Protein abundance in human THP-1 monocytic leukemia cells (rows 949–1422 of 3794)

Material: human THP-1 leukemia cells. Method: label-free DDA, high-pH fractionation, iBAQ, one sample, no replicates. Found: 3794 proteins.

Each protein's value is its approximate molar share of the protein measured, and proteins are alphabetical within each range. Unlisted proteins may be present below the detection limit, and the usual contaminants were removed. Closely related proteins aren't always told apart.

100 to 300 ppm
ABCF1
ACTN1
ATP6V1B2
CCDC47
CIAPIN1
COPS6
CSTF1
DDI2
DNAJA3
EEF1E1
FLNC
MSH2
NOP16
NUP50
NUP54
PCLAF
PPIL3
PRKAR2A
PSMD1
RPS15
SELENOH
SRP68
TAF10
UFD1
UMPS
VASP

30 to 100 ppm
AAMDC
AAMP
AATF
ABHD14B
ABI1
ACACA
ACAT2
ACSL3
ACSM3
ADD1
ADD2
AGFG1
AGPAT5
AHCYL1/AHCYL2
AK4
AKR1A1
ALDH18A1
ALDH9A1
ALG5
AP1B1
AP2A1
AP2S1
AP3B1
AP3M1
APMAP
ARFGAP1
ARFGAP2
ARL3
ARPC2
ARPC5L
ATAD3B
ATP6V1D
ATP6V1E1/ATP6V1E2
ATPAF1
ATXN2L
AUP1
BAG2
BANF1
BCAT1
BCAT2
BCCIP
BCL7C
BCLAF1
BID
BRIX1
BTF3L4
C5orf22
CA2
CAPG
CAPZA2
CARHSP1
CARM1
CBS
CCDC12
CDC45
CDCA8
CDK6
CDK7
CDV3
CEBPZ
CHCHD4
CHEK1
CHP1
CHTOP
CIAO1
CKAP5
CLPP
CLPX
COIL
COPA
COPB2
COPE
COPG1
COPS2
COPS5
COPS7A
CORO7
CPNE3
CPSF2
CPSF4
CPT1A
CSNK2A1
CTBP1
CTH
CTPS2
CYRIB
DBI
DCPS
DDX1
DDX19A
DDX39A
DDX42
DDX47
DDX56
DEF6
DFFA
DHCR24
DKFZp564P2062
DNAJC11
DNAJC2
DNAJC5
DNAJC7
DNM1L
DNMT1
DNPH1
DOHH
DPP3
DRAP1
DSTN
DTYMK
DUS3L
DUSP3
ECPAS
EDC4
EHD1
EIF2B5
EIF3H
ELAC2
EP300
ERLIN2
ESYT1
EXOSC3
F11R
FAF2
FAHD2A/FAHD2B
FAM98A
FARSA
FASTKD1
FIP1L1
FKBP3
FKBP5
FLNB
FLOT1
FLOT2
FN3K
FN3KRP
FTSJ1
FTSJ3
GALK1
GALNT2
GAPVD1
GATAD2A
GCN1
GEMIN5
GIGYF2
GLB1
GNPDA1/GNPDA2
GNPNAT1
GRB2
GRHPR
GRWD1
GSK3A
GTF2B
GTF3C5
GTPBP4
GUK1
HACD3
HDHD5
HDLBP
HIBADH
HK1
HMBOX1
HMG20A
HMOX2
HNRNPR
HPCAL1/HPCA
HSF1
HSPA14
HSPA4L
IDE
IDH1
IDH2
IDH3G
IGF2BP3
IMPA1
IMPDH1
INO80E
IPO5
IRAK1
IST1
ISY1
ITGB1
ITPA
IWS1
KYAT3
LAS1L
LETM1
LIG3
LIN7C/LIN7A
LPXN
LRWD1
LSM4
LTV1
LYN
MAGOH/MAGOHB
MANF
MAPKAPK2
MBD3
MED17
MED20
METAP2
MPHOSPH10
MRE11
MRPL13
MRPL16
MRPL18
MRPL20
MRPL23
MRPL27
MRPL28
MRPL32
MRPL38
MRPL39
MRPS16
MRPS18B
MRPS25
MRPS34
MTA1
MTFP1
MTHFD1L
MTREX
MYBBP1A
NAA10
NAA50
NADK2
NAE1
NAPG
NAPRT
NAT10
NCAPD2
NCAPG
NDUFA10
NDUFA9
NDUFB10
NDUFS2
NDUFS6
NDUFV2
NELFB
NFKBIB
NHERF1
NHERF2
NIT2
NLE1
NMD3
NME3
NNT
NOB1
NOL7
NOP14
NSA2
NSF
NSUN4
NT5C
NT5C3A
NTPCR
NUDT9
NUFIP2
NUP107
NUP153
NUP205
NUP210
NUP35
NUP37
OGFOD1
OGT
ORC4
OSBP
OTUD6B
P4HA1
PACSIN2
PAF1
PALS2
PARVB
PBDC1
PCBD1
PDCD11
PDLIM5
PDS5A
PEPD
PFDN6
PFKL
PGP
PIH1D1
PIP4K2A
PITHD1
PITPNA
PLK1
PLOD1
PLRG1
PNN
PNPO
POLD2
POLDIP2
POLR1G
POLR2B
POLR2J
POP4
POP5
PPIE
PPIL2
PPM1F
PPP1R2B/PPP1R2
PPP2R5E
PPT2
PPWD1
PRAME
PREB
PREP
PRKAA1
PRKAR1A
PRKCB
PRMT3
PRPF3
PRPF38B
PRPF8
PSMB2
PSMB7
PSMC3
PSMD10
PSMD12
PSMD8
PSME2
PSMG3
PTCD3
PTPRC
PUS1
PWP1
PYCR3
RAB14
RAB24
RABGGTB
RABL6
RAC1
RAE1
RANBP2
RANBP9
RBBP5
RBM10
RBM12
RBM28
RCOR1
RDH11
RDH13
RER1
REXO2
RFC2
RGS10
RHOT2
RLIG1
RNASEH2A
RO60
RPA1
RPAP3
RPF2
RPL7L1
RSRC1
SAFB
SAMSN1
SCCPDH
SDCBP
SEC13
SEC22B
SENP3
SEPTIN2
SEPTIN5
SEPTIN6
SF3B1
SKIC8
SLC25A12
SLC3A2
SMARCA4
SMARCA5
SMC2
SMU1
SNCA
SNRPA
SNX9
SOAT1
SOD2
SPOUT1
SPR
SQSTM1
SRPK1
SRPRA
SRRM1
SSB
SSNA1
STAM
STAT1
STAT3
STOM
STT3A
SUCLG2
SYAP1
TAB1
TBCD
TBCE
TCERG1
TCOF1
TECR
TFDP1
THOC1
THUMPD1
TM9SF2
TOMM34
TOMM70
TOP1
TOP2A
TOP2B
TOR1AIP1
TPP2
TPR
TRIM25
TRMT2A
TSC22D4
TSNAX
TSR1
TTC27
TTC4
TUBB8/TUBB8B
TUBGCP3
TWF2
U2AF1
U2SURP
UBA3
UBE2G2
UBTF
UCHL3
UQCRC1
USO1
USP10
UTP15
UTP6
VPS4B
WDCP
WDHD1
WDR3
WDR46
YKT6
YME1L1
YOD1
YTHDF2
YTHDF3
ZC3H15
ZNF326
ZPR1
ZW10
ZYX